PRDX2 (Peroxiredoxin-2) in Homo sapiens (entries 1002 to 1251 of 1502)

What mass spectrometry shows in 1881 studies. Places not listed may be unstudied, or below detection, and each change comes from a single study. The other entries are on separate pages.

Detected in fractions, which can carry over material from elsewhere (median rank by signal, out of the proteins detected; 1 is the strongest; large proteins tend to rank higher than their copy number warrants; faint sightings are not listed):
* frontal cortex, sarkosyl-insoluble fraction [#130 of 2100 (1 study)]
* SH-SY5Y cells, plasma membrane [#190 of 4600 (1 study)]
* HEK293 cells, culture medium [#120 of 1900 (2 studies, 82 to 160)]
* MCF-7 cells, extracellular vesicles [#130 of 2000 (4 studies, 35 to 400)]
* brain microvascular endothelial cells, extracellular vesicles [#140 of 2200 (2 studies, 130 to 140)]
* LAPC-4 cells, extracellular vesicles [#220 of 5600 (1 study)]
* breast cancer cell lines, culture medium [#110 of 1500 (1 study)]
* NLF cells, plasma membrane [#200 of 4300 (1 study)]
* HepaRG cells, culture medium [#76 of 640 (1 study)]
* iPSC-derived cardiomyocytes, culture medium [#120 of 1500 (1 study)]
* HEK293T cells, microsomes [#250 of 6400 (1 study)]
* glioblastoma cells, culture medium [#150 of 2300 (2 studies, 140 to 160)]
* neutrophils, neutrophil extracellular traps [#80 of 640 (1 study)]
* iPSC-derived motor neurons, synaptosomes [#180 of 3300 (1 study)]
* circulating angiogenic cells, culture medium [#110 of 1100 (1 study)]
* K562 cells, NP-40-soluble fraction [#230 of 5400 (1 study)]
* foreskin fibroblasts, cytoplasm [#250 of 5900 (1 study)]
* SiHa cells, cytoplasm [#150 of 2200 (1 study)]
* white matter, extracellular vesicles [#200 of 3500 (1 study)]
* SK-N-BE(2)-C cells, plasma membrane [#240 of 4900 (1 study)]
* IMR-5 cells, plasma membrane [#230 of 4500 (1 study)]
* bronchial epithelial cells, mucus [#220 of 4000 (1 study)]
* cerebral organoids, extracellular vesicles [#120 of 1300 (1 study)]
* BJ fibroblasts, protein aggregates [#140 of 1500 (1 study)]
* aorta, whole extract [#120 of 1200 (1 study)]
* amniotic epithelial cells, culture medium [#100 of 890 (1 study)]
* prefrontal cortex, large extracellular vesicles [#120 of 1100 (1 study)]
* Brodmann area 39 cortex, sarkosyl-insoluble fraction [#120 of 1200 (1 study)]
* naive pluripotent stem cells, chromatin [#270 of 5600 (1 study)]
* HEK293T cells, gel filtration complex fractions [#140 of 1500 (1 study)]
* C91/PL cells, virions (Homo sapiens with Human T-lymphotropic virus 1) [#160 of 2100 (1 study)]
* MIA PaCa-2 cells, culture medium [#180 of 2500 (3 studies, 180 to 220)]
* nasal epithelial cells, mucus [#230 of 4000 (1 study)]
* kidney machine perfusate, depleted of abundant proteins [#90 of 600 (1 study)]
* MDA-MB-231 cells, sheddome supernatant [#170 of 2100 (1 study)]
* KG-1a cells, SMA-resistant membranes [#190 of 2700 (1 study)]
* HEK293T cells, lysosomes [#200 of 2700 (1 study)]
* MCF10A cells, extracellular vesicles [#140 of 1300 (2 studies, 120 to 160)]
* U2OS cells, mitochondrial membranes [#230 of 3600 (1 study)]
* HT-29 cells, extracellular vesicles [#190 of 2300 (1 study)]
* primary hepatocytes, culture medium [#120 of 870 (1 study)]
* HCT116 cells, culture medium [#190 of 2400 (2 studies, 69 to 320)]
* HEK293 cells, nucleoplasm [#240 of 3700 (2 studies, 170 to 310)]
* adipocytes, culture medium [#160 of 1600 (1 study)]
* BEAS-2B cells, cytoplasm [#250 of 3800 (1 study)]
* JEG-3 cells, extracellular vesicles (Homo sapiens with Zika virus) [#170 of 1600 (1 study)]
* HUVEC, culture medium [#230 of 3100 (1 study)]
* HCC4018 cells, culture medium [#160 of 1500 (1 study)]
* vascular smooth muscle cells, extracellular vesicles [#260 of 3900 (1 study)]
* HEK293F cells, sucrose cushion pellet [#190 of 2000 (1 study)]
* HCT116 cells, mitochondria [#220 of 2700 (1 study)]
* K562 cells, SMA-resistant membranes [#110 of 710 (1 study)]
* THP-1 macrophages, culture medium [#140 of 1100 (2 studies, 87 to 190)]
* amniotic mesenchymal stem cells, culture medium [#130 of 970 (1 study)]
* MCF7 cells, cytosol [#120 of 810 (1 study)]
* K562 cells, lysosomal insoluble fraction [#260 of 3600 (1 study)]
* cerebral cortex, synaptoneurosomes [#330 of 5400 (1 study)]
* fibroblasts, virions (human cytomegalovirus with Homo sapiens) [#90 of 400 (1 study)]
* endothelial cells, soluble fraction [#100 of 530 (1 study)]
* engineered vascular tissue, soluble extract [#410 of 8100 (1 study)]
* HCT116 cells, extracellular vesicles [#200 of 1800 (1 study)]
* dental pulp stem cells, culture medium [#220 of 2300 (1 study)]
* musculoskeletal amyloidoma, Congo red-positive regions [#75 of 260 (1 study)]
* SH-SY5Y cells, mitochondria [#260 of 3000 (1 study)]
* aorta, anion exchange late peak [#160 of 1200 (1 study)]
* HBEC3-KT cells, culture medium [#100 of 460 (1 study)]
* DiFi cells, supermeres [#160 of 1100 (2 studies, 130 to 180)]
* glioma cells, extracellular vesicles [#150 of 980 (1 study)]
* MDA-MB-231 cells, extracellular vesicles [#170 of 1300 (6 studies, 97 to 520)]
* pancreatic cells, culture medium [#94 of 370 (1 study)]
* activated naive B cells, cytoplasm [#120 of 560 (1 study)]
* urine, extracellular vesicles [#210 of 1700 (7 studies, 65 to 380)]
* monocyte-derived macrophages, cell surface [#150 of 890 (1 study)]
* blood plasma, extracellular vesicles [#140 of 780 (8 studies, middle half 100 to 160)]
* keratinocytes, culture medium [#190 of 1400 (2 studies, 130 to 250)]
* K562 cells, lysosomes [#320 of 3700 (1 study)]
* MDA-MB-468 cells, culture medium [#260 of 2400 (1 study)]
* HEK293 cells, mitochondria [#290 of 3100 (4 studies, 210 to 330)]
* amniotic fluid, extracellular vesicles [#310 of 3400 (3 studies, 240 to 880)]
* HD-MB03 cells, nucleus [#250 of 2200 (1 study)]
* MDA-MB-231 cells, cell surface [#110 of 450 (1 study)]
* cancer-associated myofibroblasts, culture medium [#170 of 1000 (1 study)]
* NALM-6 cells, SMA-resistant membranes [#130 of 580 (1 study)]
* hippocampus, RIPA buffer extract [#350 of 4200 (1 study)]
* A431 cells, culture medium [#190 of 1100 (1 study)]
* ascites, extracellular vesicles [#210 of 1500 (1 study)]
* middle frontal gyrus, membranes [#230 of 1700 (1 study)]
* HPDE cells, culture medium [#250 of 2000 (1 study)]
* bone marrow mesenchymal stem cells, culture medium [#160 of 760 (2 studies, 120 to 200)]
* retina, extracellular vesicles [#200 of 1300 (1 study)]
* aorta, anion exchange early peak [#200 of 1200 (1 study)]
* substantia nigra pars compacta, neuromelanin granules [#200 of 1200 (1 study)]
* leukocyte- and platelet-rich fibrin, culture medium [#170 of 900 (1 study)]
* HEK293T cells, culture medium [#230 of 1600 (1 study)]
* prefrontal cortex, small extracellular vesicles [#120 of 440 (1 study)]
* liver, low-speed pellet [#350 of 3600 (1 study)]
* SU-DHL-5 cells, chromatin [#340 of 3400 (1 study)]
* myeloma plasma cells, cell surface [#260 of 2000 (1 study)]
* fetal cortex cerebroids, soluble ECM fraction [#310 of 2800 (1 study)]
* dermis, salt-extractable matrix [#150 of 640 (1 study)]
* pancreatic cancer cell lines, culture medium [#320 of 2900 (2 studies)]
* SH-SY5Y cells, extracellular neuromelanin-like granules [#260 of 1900 (1 study)]
* glomerulus, extracellular matrix-enriched fraction [#190 of 1100 (1 study)]
* adipocytes, extracellular vesicles [#180 of 920 (1 study)]
* angular gyrus, sarkosyl-insoluble fraction [#520 of 7500 (1 study)]
* HCT116 cells, cytoplasm [#330 of 3000 (2 studies, 130 to 520)]
* iPSC-derived astrocytes, extracellular vesicles [#360 of 3600 (1 study)]
* Man-13 embryonic stem cells, culture medium [#300 of 2300 (1 study)]
* aorta, heparin cation exchange peak [#270 of 1900 (1 study)]
* virions (Human betaherpesvirus 5 with Homo sapiens) [#300 of 2300 (2 studies, 250 to 340)]
* pancreatic cancer cell lines, cell surface [#370 of 3600 (1 study)]
* blood plasma, depleted of abundant proteins [#200 of 1000 (14 studies, middle half 180 to 240)]
* fibroblasts, cytosol [#500 of 6100 (1 study)]
* saliva, extracellular vesicles [#190 of 900 (2 studies, 160 to 220)]
* HCT116 cells, membranes [#360 of 3100 (2 studies, 150 to 560)]
* MHCC97L cells, culture medium [#220 of 1100 (1 study)]
* bone marrow, extracellular vesicles [#200 of 950 (1 study)]
* OE21 cells, culture medium [#230 of 1200 (1 study)]
* NCI-H358 tumoroids, extracellular matrix extract [#330 of 2500 (1 study)]
* cingulate gyrus, sarkosyl-insoluble fraction [#220 of 1100 (1 study)]
* HEK293T cells, FUS droplets [#330 of 2400 (1 study)]
* HEK293F cells, microsomes [#400 of 3500 (1 study)]
* Kelly cells, plasma membrane [#390 of 3400 (1 study)]
* brain, extracellular matrix [#240 of 1200 (1 study)]
* bone marrow mesenchymal stromal cells, culture medium [#300 of 1900 (1 study)]
* HL-60 cells, nucleus [#290 of 1900 (1 study)]
* Jurkat cells, SMA-resistant membranes [#260 of 1500 (1 study)]
* N/TERT keratinocytes, culture medium [#190 of 740 (1 study)]
* blood serum, depleted of abundant proteins [#200 of 870 (5 studies, 120 to 220)]
* breast adipose tissue, extracellular vesicles [#330 of 2300 (1 study)]
* iPSC-derived cardiac fibroblast matrix, decellularized extracellular matrix [#530 of 5700 (1 study)]
* fibroblasts, cytosol (Homo sapiens with Murine respirovirus) [#550 of 5900 (1 study)]
* JEG-3 cells, extracellular vesicles [#290 of 1600 (1 study)]
* HCC4006 cells, culture medium [#210 of 850 (1 study)]
* umbilical vein endothelial cells, mitochondria [#390 of 2900 (1 study)]
* stem cells from human exfoliated deciduous teeth, culture medium [#330 of 2100 (1 study)]
* MDS-L cells, nucleus [#350 of 2400 (1 study)]
* iPSC-derived astrocytes, extracellular vesicles (Homo sapiens with JC polyomavirus) [#430 of 3600 (1 study)]
* brain, sarkosyl-insoluble fraction [#360 of 2500 (1 study)]
* mesenchymal stem cells, culture medium [#220 of 950 (1 study)]
* cerebral cortex, microvessels [#570 of 6100 (1 study)]
* breast cancer bone metastatic cells, Dact1 condensates [#240 of 1100 (1 study)]
* T128 cells, cell surface [#390 of 2800 (1 study)]
* LoVo cells, extracellular vesicles [#330 of 2000 (1 study)]
* Huh7 cells, culture medium [#280 of 1400 (1 study)]
* lung cancer cell lines, culture medium [#480 of 4100 (1 study)]
* myotubes, culture medium [#380 of 2500 (1 study)]
* HBEC34-KT cells, culture medium [#280 of 1400 (1 study)]
* engineered vascular tissue, ECM-enriched extract (guanidine) [#680 of 7800 (1 study)]
* gastric mucus, mucus [#240 of 970 (1 study)]
* pancreatic stellate cells, culture medium [#350 of 2100 (1 study)]
* bronchoalveolar lavage fluid, depleted of abundant proteins [#320 of 1700 (1 study)]
* prefrontal cortex, extracellular vesicles [#220 of 820 (1 study)]
* liver, microsomes [#480 of 3800 (1 study)]
* umbilical vein endothelial cells, mitochondria (Homo sapiens with Acinetobacter baumannii) [#390 of 2600 (1 study)]
* RL95-2 cells, extracellular vesicles [#300 of 1400 (1 study)]
* MCF7 cells, nucleus [#250 of 980 (1 study)]
* HS-5 cells, culture medium [#340 of 1900 (1 study)]
* substantia nigra, synaptosomes [#260 of 1100 (1 study)]
* MHCCLM3 cells, extracellular vesicles [#300 of 1500 (1 study)]
* 16HBE14o- cells, extracellular vesicles [#270 of 1200 (1 study)]
* skeletal muscle, mitochondria-enriched fraction [#260 of 1100 (1 study)]
* U2OS cells, SDS-insoluble fraction [#250 of 1000 (1 study)]
* colorectal cancer cell lines, culture medium [#510 of 4100 (1 study)]
* HEK293T cells, mitochondria [#420 of 2800 (3 studies, 400 to 730)]
* HEK293T cells, extracellular vesicles [#390 of 2300 (4 studies, 360 to 400)]
* MOLM-14 cells, extracellular vesicles [#430 of 2800 (1 study)]
* HNSCC cell lines, culture medium [#440 of 3000 (1 study)]
* MDA-MB-231 cells, culture medium [#420 of 2700 (3 studies, 140 to 660)]
* RPE-1 cells, cell-derived extracellular matrix [#280 of 1200 (1 study)]
* glomerulus, cellular fraction [#390 of 2300 (1 study)]
* HAP1 cells, mitochondria [#430 of 2700 (1 study)]
* 1411H cells, culture medium [#260 of 990 (1 study)]
* COLO 205 cells, extracellular vesicles [#380 of 2100 (1 study)]
* MIHA cells, extracellular vesicles [#360 of 1800 (1 study)]
* Jurkat cells, extracellular vesicles [#540 of 4100 (2 studies, 140 to 950)]
* MCF7 cells, membrane and organelle fraction [#360 of 1800 (1 study)]
* trophectoderm stem cells, cell surface [#270 of 1000 (1 study)]
* MHCC97L cells, extracellular vesicles [#330 of 1500 (1 study)]
* caudate nucleus, extracellular vesicles [#250 of 840 (1 study)]
* H3255 cells, culture medium [#250 of 840 (1 study)]
* cerebrospinal fluid, bead-enriched fraction [#260 of 880 (1 study)]
* keratinocytes, integrin adhesion complexes [#340 of 1500 (1 study)]
* N/TERT keratinocytes, cell surface [#470 of 2800 (1 study)]
* HL-60 cells, SMA-resistant membranes [#330 of 1400 (1 study)]
* HepG2 cells, mitochondria [#370 of 1700 (1 study)]
* metastatic melanoma tissue, extracellular vesicles [#700 of 6000 (1 study)]
* Caco-2 cells, extracellular vesicles [#370 of 1700 (1 study)]
* ARPE-19 cells, extracellular vesicles [#380 of 1700 (1 study)]
* HaCaT cells, culture medium [#330 of 1200 (2 studies, 280 to 380)]
* HCT116 cells, nucleus [#600 of 4100 (2 studies, 380 to 830)]
* HEK293F cells, nucleus [#680 of 5100 (1 study)]
* U937 cells, culture medium [#440 of 2100 (1 study)]
* cerebrospinal fluid, depleted of abundant proteins [#370 of 1500 (2 studies, 200 to 530)]
* KM12L4a cells, culture medium [#520 of 2700 (1 study)]
* SK-N-AS cells, plasma membrane [#660 of 4400 (1 study)]
* retinal pigment epithelium, mitochondria-enriched fraction [#650 of 4100 (1 study)]
* RPMI 8226 cells, cell surface [#430 of 1700 (1 study)]
* MDA-MB-231 cells, nucleus [#700 of 4600 (1 study)]
* K562 cells, extracellular vesicles [#430 of 1700 (2 studies, 340 to 530)]
* MIA PaCa-2 cells, membranes [#500 of 2300 (1 study)]
* cancer-associated fibroblasts, culture medium [#690 of 4100 (1 study)]
* mesenchymal stromal cells, extracellular vesicles [#510 of 2200 (1 study)]
* L363 cells, cell surface [#590 of 3000 (1 study)]
* AMO-1 cells, cell surface [#640 of 3400 (1 study)]
* stomach, ultrafiltrate below 10 kDa [#450 of 1700 (1 study)]
* U2OS cells, mitochondria [#500 of 2100 (1 study)]
* Huh7 cells, cytoplasm [#840 of 5700 (1 study)]
* K562 cells, mitochondria insoluble fraction [#580 of 2700 (1 study)]
* brain microvessels, microvessels [#460 of 1600 (1 study)]
* HUVEC, extracellular matrix deposit [#470 of 1700 (1 study)]
* trophectoderm stem cells, extracellular vesicles [#550 of 2300 (1 study)]
* PC-3 cells, membranes [#810 of 4600 (1 study)]
* MDA-MB-231 cells, membranes [#800 of 4300 (1 study)]
* RS4;11 cells, cell surface [#600 of 2400 (1 study)]
* NCI-H358 cells in decellularized lung scaffold, extracellular matrix extract (Homo sapiens with Rattus norvegicus) [#670 of 3000 (1 study)]
* SUIT-2 cells, culture medium [#540 of 1900 (1 study)]
* IMR-90 cells, insoluble fraction [#1100 of 7300 (1 study)]
* iPSC-derived cortical neurons, insoluble fraction [#720 of 3200 (1 study)]
* 16HBE14o- cells, microvesicles [#780 of 3800 (1 study)]
* 16HBE14o- cells, microvesicles (Homo sapiens with Mycobacteroides abscessus) [#860 of 4500 (1 study)]
* fetal cortex cerebroids, insoluble extracellular matrix fraction [#640 of 2500 (1 study)]
* MM.1S cells, cell surface [#720 of 2900 (1 study)]
* RPE1 cells, DNA-protein cross-links [#630 of 2200 (1 study)]
* fibroblasts, mitochondria-enriched membranes [#750 of 3100 (1 study)]
* BEAS-2B cells, nucleus [#820 of 3600 (1 study)]
* K562 cells, mitochondria soluble fraction [#640 of 2200 (1 study)]
* U2OS cells, nucleus [#760 of 3100 (1 study)]
* virions (Zaire ebolavirus with Homo sapiens) [#870 of 3300 (1 study)]
* U2OS cells, mitochondria-enriched membranes [#1000 of 3900 (1 study)]
* HEK293 cells, Sarkosyl-soluble fraction [#980 of 3300 (1 study)]
* plasma cells, cell surface [#1000 of 3500 (1 study)]
* fibroblasts, organelles (Homo sapiens with Murine respirovirus) [#1500 of 6700 (1 study)]
* fibroblasts, nucleus (Homo sapiens with Murine respirovirus) [#1700 of 6600 (1 study)]
* fibroblasts, nucleus [#1700 of 6600 (1 study)]
* fibroblasts, organelles [#1800 of 6700 (1 study)]
* A549 cells, late endosomes (Homo sapiens with Influenza A virus) [#2000 of 7200 (1 study)]
* glioblastoma cells, mitochondria-associated membranes [#2100 of 7500 (1 study)]

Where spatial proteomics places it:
* cytosol [U2OS cells, HFFF2 cells, HEK293 cells, SGBS adipocytes, SGBS preadipocytes, THP-1 cells, iNeurons, HaCaT cells, CFBE41o- cells]
* cytoplasm [MRC-5 cells, fibroblasts, liver, HCT116 cells]

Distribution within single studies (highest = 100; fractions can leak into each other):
* prostate cancer cell lines 100, haematopoietic and lymphoid cancer cell lines 82, endometrium cancer cell lines 54, large intestine cancer cell lines 53, down to kidney cancer cell lines 9
* LCC2 cells 100, HCC1187 cells 89, SK-BR-3 cells 80, MCF7 cells 75, down to BT-549 cells 47
* HCC1419 cells 100, MCF7 cells 78, SUM149PT cells 66, CAL-51 cells 61, down to MDA-MB-157 cells 34
* MDA-MB-453 cells 100, HCC2157 cells 88, HCC1599 cells 87, HCC1937 cells 66, down to BT-549 cells 51
* SQ20B cells 100, SCC61 cells 85, JSQ-3 cells 1
* cortical neurons 100, neural progenitor cells 72, induced pluripotent stem cells 28
* hepatocytes 100, hepatic stellate cells 33, liver sinusoidal endothelial cells 30, Kupffer cells 22
* embryoid bodies 100, induced pluripotent stem cells 57, foreskin fibroblasts 45
* RKO cells 100, HT-29 cells 39, induced pluripotent stem cells 38
* embryoid bodies 100, embryonic stem cells 67, foreskin fibroblasts 48